== Plasmodium falciparum PF3D7_1114000, Dynein light chain Tctex-type, putative ==

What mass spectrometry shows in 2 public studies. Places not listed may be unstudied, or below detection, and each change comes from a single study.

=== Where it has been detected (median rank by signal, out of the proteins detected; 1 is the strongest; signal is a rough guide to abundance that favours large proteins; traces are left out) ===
* stage V gametocytes	rank 950 of 2300 (1 study)
* cultured cells	rank 2600 of 4100 (1 study)

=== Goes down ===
* Plasmodium falciparum parasites in cultured human red blood cells, whole cell lysate; GID2 knockout vs wild type: 4.7-fold (n=5)
* Plasmodium falciparum gametocytes in cultured human red blood cells; GD1 knockout vs wild type, day 5: 7.7-fold (n=5)
* Plasmodium falciparum IGP2 gametocytes in cultured human red blood cells; DPL deletion vs wild type, day 6: 7.2-fold (n=4)
* Plasmodium falciparum IGP2 gametocytes in cultured human red blood cells; DPL deletion vs wild type, day 9: 7.6-fold (n=4)
* Plasmodium falciparum IGP2 gametocytes in cultured human red blood cells; DPL deletion vs wild type, day 12: 9.5-fold (n=4)